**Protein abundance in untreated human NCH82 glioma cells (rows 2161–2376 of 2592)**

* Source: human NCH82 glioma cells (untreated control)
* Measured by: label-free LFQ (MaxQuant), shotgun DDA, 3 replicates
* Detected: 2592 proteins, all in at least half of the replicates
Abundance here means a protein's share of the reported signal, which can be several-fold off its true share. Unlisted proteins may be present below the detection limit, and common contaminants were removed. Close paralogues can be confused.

* GTF2F2 – General transcription factor IIF subunit 2 [P13984]  15 ppm
* STAM – Signal transducing adapter molecule 1 [Q92783]  15 ppm
* MIA3 – Transport and Golgi organization protein 1 homolog [Q5JRA6]  15 ppm
* C11orf54 – Ester hydrolase C11orf54 [Q9H0W9]  15 ppm
* GTF2B – Transcription initiation factor IIB [Q00403]  15 ppm
* NOL7 – U3 small nucleolar RNA-associated protein NOL7 [Q9UMY1]  15 ppm
* UBE3C – Ubiquitin-protein ligase E3C [Q15386]  15 ppm
* OAS3 – 2'-5'-oligoadenylate synthase 3 [Q9Y6K5]  15 ppm
* NCDN – Neurochondrin [Q9UBB6]  15 ppm
* UTP14A/UTP14C – U3 small nucleolar RNA-associated protein 14 homolog A [Q9BVJ6]  15 ppm
* ATXN2 – Ataxin-2 [Q99700]  15 ppm
* SIN3A – Paired amphipathic helix protein Sin3a [Q96ST3]  15 ppm
* PIK3R4 – Phosphoinositide 3-kinase regulatory subunit 4 [Q99570]  15 ppm
* SMARCA1 – SWI/SNF-related matrix-associated actin-dependent regulator of chromatin subfamily A member 1 [P28370]  15 ppm
* TOP3A – DNA topoisomerase 3-alpha [Q13472]  15 ppm
* NFU1 – NFU1 iron-sulfur cluster scaffold homolog, mitochondrial [Q9UMS0]  15 ppm
* WDHD1 – WD repeat and HMG-box DNA-binding protein 1 [O75717]  15 ppm
* SLC25A10 – Mitochondrial dicarboxylate carrier [Q9UBX3]  15 ppm
* MBLAC2 – Acyl-coenzyme A thioesterase MBLAC2 [Q68D91]  15 ppm
* ACAP2 – Arf-GAP with coiled-coil, ANK repeat and PH domain-containing protein 2 [Q15057]  15 ppm
* VPS4A – Vacuolar protein sorting-associated protein 4A [Q9UN37]  15 ppm
* EIF4A2 – Eukaryotic initiation factor 4A-II [Q14240]  15 ppm
* RTN3 – Reticulon-3 [O95197]  15 ppm
* EXOSC1 – Exosome complex component CSL4 [Q9Y3B2]  15 ppm
* NUP58 – Nucleoporin p58/p45 [Q9BVL2]  15 ppm
* SPART – Spartin [Q8N0X7]  15 ppm
* UTP20 – Small subunit processome component 20 homolog [O75691]  14 ppm
* MRPL38 – Large ribosomal subunit protein mL38 [Q96DV4]  14 ppm
* WDR6 – tRNA (34-2'-O)-methyltransferase regulator WDR6 [Q9NNW5]  14 ppm
* SNRPF – Small nuclear ribonucleoprotein F [P62306]  14 ppm
* NUP107 – Nuclear pore complex protein Nup107 [P57740]  14 ppm
* RAB32 – Ras-related protein Rab-32 [Q13637]  14 ppm
* CAVIN3 – Caveolae-associated protein 3 [Q969G5]  14 ppm
* HNRNPLL – Heterogeneous nuclear ribonucleoprotein L-like [Q8WVV9]  14 ppm
* PIGK – GPI-anchor transamidase [Q92643]  14 ppm
* GTF3C1 – General transcription factor 3C polypeptide 1 [Q12789]  14 ppm
* CT47A1 – Cancer/testis antigen 47A [Q5JQC4]  14 ppm
* LRCH3 – DISP complex protein LRCH3 [Q96II8]  14 ppm
* ACSL1 – Long-chain-fatty-acid--CoA ligase 1 [P33121]  14 ppm
* TMEM201 – Transmembrane protein 201 [Q5SNT2]  14 ppm
* PRKCI – Protein kinase C iota type [P41743]  14 ppm
* ABLIM3 – Actin-binding LIM protein 3 [O94929]  14 ppm
* TSG101 – Tumor susceptibility gene 101 protein [Q99816]  14 ppm
* APOL2 – Apolipoprotein L2 [Q9BQE5]  14 ppm
* MME – Neprilysin [P08473]  14 ppm
* MAN2B2 – Epididymis-specific alpha-mannosidase [Q9Y2E5]  14 ppm
* MID1 – E3 ubiquitin-protein ligase Midline-1 [O15344]  14 ppm
* PLA2G15 – Lysosomal phospholipase A and acyltransferase [Q8NCC3]  14 ppm
* TEX10 – Testis-expressed protein 10 [Q9NXF1]  14 ppm
* LBR – Delta(14)-sterol reductase LBR [Q14739]  14 ppm
* ZFAND1 – AN1-type zinc finger protein 1 [Q8TCF1]  14 ppm
* EIF4G3 – Eukaryotic translation initiation factor 4 gamma 3 [O43432]  14 ppm
* THG1L – Probable tRNA(His) guanylyltransferase [Q9NWX6]  14 ppm
* APPL2 – DCC-interacting protein 13-beta [Q8NEU8]  14 ppm
* ERBIN – Erbin [Q96RT1]  14 ppm
* ARPC3 – Actin-related protein 2/3 complex subunit 3 [O15145]  14 ppm
* NT5C2 – Cytosolic purine 5'-nucleotidase [P49902]  14 ppm
* THYN1 – Thymocyte nuclear protein 1 [Q9P016]  14 ppm
* ORC3 – Origin recognition complex subunit 3 [Q9UBD5]  14 ppm
* EIPR1 – EARP and GARP complex-interacting protein 1 [Q53HC9]  14 ppm
* SNX12 – Sorting nexin-12 [Q9UMY4]  14 ppm
* TBL3 – Transducin beta-like protein 3 [Q12788]  13 ppm
* PPIP5K2 – Inositol hexakisphosphate and diphosphoinositol-pentakisphosphate kinase 2 [O43314]  13 ppm
* VAC14 – Protein VAC14 homolog [Q08AM6]  13 ppm
* CCN1 – CCN family member 1 [O00622]  13 ppm
* CISD2 – CDGSH iron-sulfur domain-containing protein 2 [Q8N5K1]  13 ppm
* ARMC6 – Armadillo repeat-containing protein 6 [Q6NXE6]  13 ppm
* SGSH – N-sulphoglucosamine sulphohydrolase [P51688]  13 ppm
* BCKDHA – 2-oxoisovalerate dehydrogenase subunit alpha, mitochondrial [P12694]  13 ppm
* DPF2 – Zinc finger protein ubi-d4 [Q92785]  13 ppm
* WASH3P/WASH2P/WASH6P/… – Putative WAS protein family homolog 3 [C4AMC7]  13 ppm
* STK26 – Serine/threonine-protein kinase 26 [Q9P289]  13 ppm
* DCAF13 – DDB1- and CUL4-associated factor 13 [Q9NV06]  13 ppm
* MTMR6 – Phosphatidylinositol-3,5-bisphosphate 3-phosphatase MTMR6 [Q9Y217]  13 ppm
* DNAJC9 – DnaJ homolog subfamily C member 9 [Q8WXX5]  13 ppm
* MCMBP – Mini-chromosome maintenance complex-binding protein [Q9BTE3]  13 ppm
* URB1 – Nucleolar pre-ribosomal-associated protein 1 [O60287]  13 ppm
* PAPOLA/PAPOLB – Poly(A) polymerase alpha [P51003]  13 ppm
* TNS3 – Tensin-3 [Q68CZ2]  13 ppm
* LRRC40 – Leucine-rich repeat-containing protein 40 [Q9H9A6]  13 ppm
* PSME3 – Proteasome activator complex subunit 3 [P61289]  13 ppm
* SMARCA4/SMARCA2 – SWI/SNF-related matrix-associated actin-dependent regulator of chromatin subfamily A member 4 [P51532]  13 ppm
* MFN2 – Mitofusin-2 [O95140]  13 ppm
* B4GALT7 – Beta-1,4-galactosyltransferase 7 [Q9UBV7]  13 ppm
* GALNS – N-acetylgalactosamine-6-sulfatase [P34059]  13 ppm
* STAU2 – Double-stranded RNA-binding protein Staufen homolog 2 [Q9NUL3]  13 ppm
* VWA8 – von Willebrand factor A domain-containing protein 8 [A3KMH1]  13 ppm
* EFL1 – Elongation factor-like GTPase 1 [Q7Z2Z2]  13 ppm
* NUMA1 – Nuclear mitotic apparatus protein 1 [Q14980]  13 ppm
* NUDCD2 – NudC domain-containing protein 2 [Q8WVJ2]  13 ppm
* PHAX – Phosphorylated adapter RNA export protein [Q9H814]  12 ppm
* ARAP1 – Arf-GAP with Rho-GAP domain, ANK repeat and PH domain-containing protein 1 [Q96P48]  12 ppm
* UBAP1 – Ubiquitin-associated protein 1 [Q9NZ09]  12 ppm
* DCTN5 – Dynactin subunit 5 [Q9BTE1]  12 ppm
* FUT8 – Alpha-(1,6)-fucosyltransferase [Q9BYC5]  12 ppm
* ZWILCH – Protein zwilch homolog [Q9H900]  12 ppm
* TBC1D17 – TBC1 domain family member 17 [Q9HA65]  12 ppm
* MRPL13 – Large ribosomal subunit protein uL13m [Q9BYD1]  12 ppm
* CDC42EP1 – Cdc42 effector protein 1 [Q00587]  12 ppm
* ZMIZ1/ZMIZ2 – Zinc finger MIZ domain-containing protein 1 [Q9ULJ6]  12 ppm
* ARIH1 – E3 ubiquitin-protein ligase ARIH1 [Q9Y4X5]  12 ppm
* SEMA7A – Semaphorin-7A [O75326]  12 ppm
* VCPIP1 – Deubiquitinating protein VCPIP1 [Q96JH7]  12 ppm
* ATPAF1 – ATP synthase mitochondrial F1 complex assembly factor 1 [Q5TC12]  12 ppm
* CCNB1 – G2/mitotic-specific cyclin-B1 [P14635]  12 ppm
* FLOT2 – Flotillin-2 [Q14254]  12 ppm
* NFYC – Nuclear transcription factor Y subunit gamma [Q13952]  12 ppm
* ERGIC2 – Endoplasmic reticulum-Golgi intermediate compartment protein 2 [Q96RQ1]  12 ppm
* PPP2R5E – Serine/threonine-protein phosphatase 2A 56 kDa regulatory subunit epsilon isoform [Q16537]  12 ppm
* RBBP5 – Retinoblastoma-binding protein 5 [Q15291]  12 ppm
* POMK – Protein O-mannose kinase [Q9H5K3]  12 ppm
* TOM1L2 – TOM1-like protein 2 [Q6ZVM7]  12 ppm
* IMP4 – U3 small nucleolar ribonucleoprotein protein IMP4 [Q96G21]  12 ppm
* APOBEC3G – DNA dC->dU-editing enzyme APOBEC-3G [Q9HC16]  12 ppm
* RFC1 – Replication factor C subunit 1 [P35251]  12 ppm
* LSM3 – U6 snRNA-associated Sm-like protein LSm3 [P62310]  12 ppm
* USP24 – Ubiquitin carboxyl-terminal hydrolase 24 [Q9UPU5]  12 ppm
* NDUFAF2 – NADH dehydrogenase [ubiquinone] 1 alpha subcomplex assembly factor 2 [Q8N183]  12 ppm
* AFG2B – ATPase family gene 2 protein homolog B [Q9BVQ7]  12 ppm
* TRIM21 – E3 ubiquitin-protein ligase TRIM21 [P19474]  12 ppm
* AGO3/AGO1/AGO4 – Protein argonaute-3 [Q9H9G7]  12 ppm
* RIPK1 – Receptor-interacting serine/threonine-protein kinase 1 [Q13546]  12 ppm
* SLC25A22 – Mitochondrial glutamate carrier 1 [Q9H936]  12 ppm
* TCF25 – Ribosome quality control complex subunit TCF25 [Q9BQ70]  12 ppm
* PIH1D1 – PIH1 domain-containing protein 1 [Q9NWS0]  12 ppm
* RRP1B – Ribosomal RNA processing protein 1 homolog B [Q14684]  12 ppm
* SUGP2 – SURP and G-patch domain-containing protein 2 [Q8IX01]  12 ppm
* NDST1 – Bifunctional heparan sulfate N-deacetylase/N-sulfotransferase 1 [P52848]  12 ppm
* CRYZ – Quinone oxidoreductase [Q08257]  12 ppm
* ABCC1 – Multidrug resistance-associated protein 1 [P33527]  12 ppm
* BABAM1 – BRISC and BRCA1-A complex member 1 [Q9NWV8]  12 ppm
* PTPN14 – Tyrosine-protein phosphatase non-receptor type 14 [Q15678]  11 ppm
* GGT7 – Glutathione hydrolase 7 [Q9UJ14]  11 ppm
* GUSB – Beta-glucuronidase [P08236]  11 ppm
* DAZ2/DAZ4/DAZ3/… – Deleted in azoospermia protein 2 [Q13117]  11 ppm
* TIMP1 – Metalloproteinase inhibitor 1 [P01033]  11 ppm
* BCL10 – B-cell lymphoma/leukemia 10 [O95999]  11 ppm
* LSM14B – Protein LSM14 homolog B [Q9BX40]  11 ppm
* RANBP9 – Ran-binding protein 9 [Q96S59]  11 ppm
* EIF2D – Eukaryotic translation initiation factor 2D [P41214]  11 ppm
* CTPS2 – CTP synthase 2 [Q9NRF8]  11 ppm
* HDAC2 – Histone deacetylase 2 [Q92769]  11 ppm
* GNL2 – Nucleolar GTP-binding protein 2 [Q13823]  11 ppm
* DIMT1 – Dimethyladenosine transferase [Q9UNQ2]  11 ppm
* GPHN – Gephyrin [Q9NQX3]  11 ppm
* CDCP1 – CUB domain-containing protein 1 [Q9H5V8]  11 ppm
* MRPS25 – Small ribosomal subunit protein mS25 [P82663]  11 ppm
* UBE2C – Ubiquitin-conjugating enzyme E2 C [O00762]  11 ppm
* B3GAT3 – Galactosylgalactosylxylosylprotein 3-beta-glucuronosyltransferase 3 [O94766]  11 ppm
* DPH2 – 2-(3-amino-3-carboxypropyl)histidine synthase subunit 2 [Q9BQC3]  11 ppm
* UBQLN4 – Ubiquilin-4 [Q9NRR5]  11 ppm
* SLC27A4 – Long-chain fatty acid transport protein 4 [Q6P1M0]  11 ppm
* HECTD3 – E3 ubiquitin-protein ligase HECTD3 [Q5T447]  11 ppm
* SERPINE1 – Plasminogen activator inhibitor 1 [P05121]  11 ppm
* RNGTT – mRNA-capping enzyme [O60942]  11 ppm
* CNRIP1 – CB1 cannabinoid receptor-interacting protein 1 [Q96F85]  11 ppm
* AHR – Aryl hydrocarbon receptor [P35869]  11 ppm
* EEF1E1 – Eukaryotic translation elongation factor 1 epsilon-1 [O43324]  11 ppm
* PPP1R8 – Nuclear inhibitor of protein phosphatase 1 [Q12972]  11 ppm
* CWC27 – Spliceosome-associated protein CWC27 homolog [Q6UX04]  11 ppm
* RSL24D1 – Probable ribosome biogenesis protein RLP24 [Q9UHA3]  11 ppm
* MRPL41 – Large ribosomal subunit protein mL41 [Q8IXM3]  11 ppm
* RACGAP1 – Rac GTPase-activating protein 1 [Q9H0H5]  11 ppm
* DGKA – Diacylglycerol kinase alpha [P23743]  11 ppm
* SP100/SP140L – Nuclear autoantigen Sp-100 [P23497]  11 ppm
* TASOR – Protein TASOR [Q9UK61]  11 ppm
* AP3S1 – AP-3 complex subunit sigma-1 [Q92572]  11 ppm
* SELENOF – Selenoprotein F [O60613]  11 ppm
* MPDU1 – Mannose-P-dolichol utilization defect 1 protein [O75352]  11 ppm
* DNAJC10 – DnaJ homolog subfamily C member 10 [Q8IXB1]  11 ppm
* PDE1C – Dual specificity calcium/calmodulin-dependent 3',5'-cyclic nucleotide phosphodiesterase 1C [Q14123]  11 ppm
* SYNPO – Synaptopodin [Q8N3V7]  11 ppm
* CFAP20 – Cilia- and flagella-associated protein 20 [Q9Y6A4]  10 ppm
* PPP6R1 – Serine/threonine-protein phosphatase 6 regulatory subunit 1 [Q9UPN7]  10 ppm
* TRA2B – Transformer-2 protein homolog beta [P62995]  10 ppm
* WASHC4 – WASH complex subunit 4 [Q2M389]  10 ppm
* B4GALT1 – Beta-1,4-galactosyltransferase 1 [P15291]  10 ppm
* RETREG3 – Reticulophagy regulator 3 [Q86VR2]  10 ppm
* TRIOBP – TRIO and F-actin-binding protein [Q9H2D6]  10 ppm
* SEC24B – Protein transport protein Sec24B [O95487]  10 ppm
* ECE1 – Endothelin-converting enzyme 1 [P42892]  10 ppm
* GOLGA2 – Golgin subfamily A member 2 [Q08379]  10 ppm
* PTDSS1 – Phosphatidylserine synthase 1 [P48651]  10 ppm
* EXOG – Nuclease EXOG, mitochondrial [Q9Y2C4]  10 ppm
* CEBPZ – CCAAT/enhancer-binding protein zeta [Q03701]  10 ppm
* CTU2 – Cytoplasmic tRNA 2-thiolation protein 2 [Q2VPK5]  10 ppm
* SEPTIN8 – Septin-8 [Q92599]  10 ppm
* SNTB2 – Beta-2-syntrophin [Q13425]  10 ppm
* URGCP – Up-regulator of cell proliferation [Q8TCY9]  10 ppm
* SMG9 – Nonsense-mediated mRNA decay factor SMG9 [Q9H0W8]  10 ppm
* PPWD1 – Peptidylprolyl isomerase domain and WD repeat-containing protein 1 [Q96BP3]  10 ppm
* PRPSAP2 – Phosphoribosyl pyrophosphate synthase-associated protein 2 [O60256]  10 ppm
* SH3PXD2B/SH3PXD2A – SH3 and PX domain-containing protein 2B [A1X283]  10 ppm
* ANKRD52 – Serine/threonine-protein phosphatase 6 regulatory ankyrin repeat subunit C [Q8NB46]  10 ppm
* ALAD – Delta-aminolevulinic acid dehydratase [P13716]  10 ppm
* FKBP15 – FK506-binding protein 15 [Q5T1M5]  10 ppm
* TP53BP1 – TP53-binding protein 1 [Q12888]  10 ppm
* VPS39 – Vam6/Vps39-like protein [Q96JC1]  9.9 ppm
* MARCHF5 – E3 ubiquitin-protein ligase MARCHF5 [Q9NX47]  9.9 ppm
* PEX14 – Peroxisomal membrane protein PEX14 [O75381]  9.9 ppm
* ABHD12 – Lysophosphatidylserine lipase ABHD12 [Q8N2K0]  9.9 ppm
* TBC1D22A – TBC1 domain family member 22A [Q8WUA7]  9.9 ppm
* CEP41 – Centrosomal protein of 41 kDa [Q9BYV8]  9.7 ppm
* CAV2 – Caveolin-2 [P51636]  9.7 ppm
* FAP – Prolyl endopeptidase FAP [Q12884]  9.7 ppm
* POLR1E – DNA-directed RNA polymerase I subunit RPA49 [Q9GZS1]  9.7 ppm
* STAT5B/STAT5A – Signal transducer and activator of transcription 5B [P51692]  9.7 ppm
* GTF3C2 – General transcription factor 3C polypeptide 2 [Q8WUA4]  9.7 ppm
* MRPL2 – Large ribosomal subunit protein uL2m [Q5T653]  9.7 ppm
* TBCC – Tubulin-specific chaperone C [Q15814]  9.7 ppm
* SYAP1 – Synapse-associated protein 1 [Q96A49]  9.7 ppm
* ACSS2 – Acetyl-coenzyme A synthetase, cytoplasmic [Q9NR19]  9.7 ppm
* PLCB3 – 1-phosphatidylinositol 4,5-bisphosphate phosphodiesterase beta-3 [Q01970]  9.6 ppm
* EDEM3 – ER degradation-enhancing alpha-mannosidase-like protein 3 [Q9BZQ6]  9.6 ppm
* BAX – Apoptosis regulator BAX [Q07812]  9.5 ppm
* SF3B6 – Splicing factor 3B subunit 6 [Q9Y3B4]  9.5 ppm